E3 ubiquitin-protein ligase RNF170 (Rnf170) in Mus musculus [Q8CBG9]

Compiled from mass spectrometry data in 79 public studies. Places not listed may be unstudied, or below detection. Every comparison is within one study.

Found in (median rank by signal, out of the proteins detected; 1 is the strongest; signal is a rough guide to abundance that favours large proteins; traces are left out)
• oocytes and preimplantation embryos: rank 790 of 2600 (1 study)
• germinal vesicle oocytes: rank 1200 of 3800 (2 studies, 990 to 1300)
• oocytes: rank 1200 of 3600 (5 studies, 750 to 3400)
• 1-cell embryo: rank 940 of 1500 (1 study)
• late 2-cell embryo: rank 1900 of 5200 (2 studies, 1800 to 2000)
• MII oocytes: rank 2000 of 5200 (3 studies, 1600 to 2000)
• late 1-cell embryo: rank 2000 of 5200 (2 studies, 1900 to 2100)
• 2-cell embryo: rank 1400 of 2200 (1 study)
• dorsal root ganglion: rank 2900 of 7900 (3 studies, 2800 to 3600)
• full-grown oocytes: rank 2100 of 3400 (1 study)
• cardiomyocytes: rank 2700 of 5500 (1 study)
• hippocampal neurons: rank 3100 of 7300 (2 studies, 2500 to 3700)
• cortex: rank 3100 of 6700 (1 study)
• small intestine epithelium: rank 2700 of 4900 (1 study)
• pancreatic islets: rank 3700 of 8500 (2 studies, 3300 to 4100)
• soleus muscle: rank 2800 of 4800 (1 study)
• skeletal muscle: rank 3200 of 5900 (2 studies, 2100 to 4200)
• Paneth cells (Mus musculus with Salmonella enterica): rank 2900 of 4600 (1 study)
• splenic red pulp macrophages: rank 3400 of 6400 (1 study)
• quadriceps muscle: rank 2900 of 4700 (2 studies, 2400 to 3400)
• Paneth cells: rank 2900 of 4600 (1 study)
• hippocampus: rank 3700 of 6800 (3 studies, 3100 to 4900)
• liver-recruited macrophages: rank 3000 of 4600 (1 study)
• forebrain excitatory neurons: rank 3100 of 4700 (1 study)
• gonadal white adipocytes: rank 3900 of 7600 (1 study)
• gastrocnemius muscle: rank 3100 of 4700 (2 studies, 2700 to 3500)
• microglia: rank 3900 of 7200 (2 studies, 3100 to 4800)
• subcutaneous adipose tissue: rank 4400 of 8700 (1 study)
• visceral adipose tissue: rank 4500 of 8700 (1 study)
• retina: rank 3800 of 6100 (3 studies, 3700 to 3800)
• peritoneal macrophages: rank 4000 of 6800 (1 study)
• CD8+ T cells: rank 4400 of 7400 (2 studies, 3900 to 4900)
• cultured microglia: rank 4300 of 7000 (1 study)
• pancreas: rank 4400 of 7400 (2 studies, 3700 to 5100)
• sciatic nerve: rank 4300 of 7000 (3 studies, 3600 to 4600)
• brain: rank 4500 of 7500 (6 studies, 1700 to 6800)
• intestinal epithelial cells: rank 4500 of 7300 (1 study)
• embryonic fibroblasts: rank 5000 of 8800 (1 study)
• brown adipose tissue: rank 4800 of 7900 (1 study)
• hypothalamus: rank 4700 of 7100 (3 studies, 3900 to 4900)
• CD4+ T cells: rank 4800 of 7200 (2 studies, 4600 to 4900)
• lung: rank 5500 of 9400 (2 studies, 5100 to 6000)
• spinal cord stem cell cultures: rank 5000 of 7700 (1 study)
• liver: rank 5300 of 8200 (6 studies, 4100 to 6000)
• cerebral cortex: rank 5300 of 7800 (2 studies, 4600 to 5900)
• testis: rank 5700 of 8900 (2 studies, 4000 to 7300)
• intestine: rank 5500 of 8000 (1 study)
• glomeruli: rank 6100 of 9700 (1 study)
• primary neurons: rank 6200 of 9200 (1 study)

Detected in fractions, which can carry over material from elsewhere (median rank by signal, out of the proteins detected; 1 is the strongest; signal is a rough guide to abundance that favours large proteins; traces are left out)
• lung, extracellular vesicles: rank 670 of 2600 (1 study)

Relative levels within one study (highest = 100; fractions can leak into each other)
• late 1-cell embryo 100, MII oocytes 98, late 2-cell embryo 95, 4-cell embryo 91, down to blastocyst 18
• microglia 100, cultured microglia 35, BV-2 cells 11
• dorsal root ganglion 100, dorsal spinal cord 69, sciatic nerve 64, paw skin 30

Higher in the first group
• 4 weeks vs 1 week of age [brain of C57BL/6J mice]: 1.6-fold (n=9)
• CD3/CD28 activation for 24 h vs non-stimulated, empty vector [primary CD4+ T cells from mice transduced with an empty vector]: 1.7-fold (n=4)
• CD3/CD28 activation for 48 h vs non-stimulated, empty vector [primary CD4+ T cells from mice transduced with an empty vector]: 2-fold (n=4)
• 72 h of epiblast-like cell induction vs untreated [mouse embryonic stem cells (E14TG2a) differentiated towards epiblast-like cells]: 1.8-fold (n=4)
• differentiated enterocyte-like state (Wnt inhibition with IWP-2) vs crypt-like state (Wnt stimulation with CHIR99021) [mini-gut organoids grown from mouse Lgr5+ intestinal stem cells in Matrigel]: 1.6-fold (n=3)
• differentiated (Wnt inhibition, IWP-2) vs crypt-like (Wnt stimulation, CHIR99021) [mini-gut organoids grown in Matrigel from mouse Lgr5+ intestinal stem cells]: 1.6-fold (n=3)
• zygotene vs leptotene spermatocytes [sorted male germ cells from mouse testis]: 4.7-fold (n=3)

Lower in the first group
• anti-CD40 + IL-4 (40 h) vs naive [B cells purified from lymph nodes of adult C57BL/6 mice]: 2.3-fold (n=3)
• anti-IgM + anti-CD40 (40 h) vs naive [B cells purified from lymph nodes of adult C57BL/6 mice]: 2-fold (n=3)
• anti-IgM + anti-CD40 + IL-4 (40 h) vs naive [B cells purified from lymph nodes of adult C57BL/6 mice]: 2.5-fold (n=3)
• anti-IgM + IL-4 (40 h) vs naive [B cells purified from lymph nodes of adult C57BL/6 mice]: 2.2-fold (n=3)
• CD3/CD28 stimulation for 48 h vs not stimulated, Foxk1 knockout [CD8+ T cells from wild-type mice]: 1.8-fold (n=4)
• cyclopiazonic acid (36 h) vs untreated [cranial motor neurons induced from mouse embryonic stem cells]: 1.4-fold (n=2)
• 4 weeks vs 1 week of age [kidney of C57BL/6J mice]: 1.6-fold (n=10)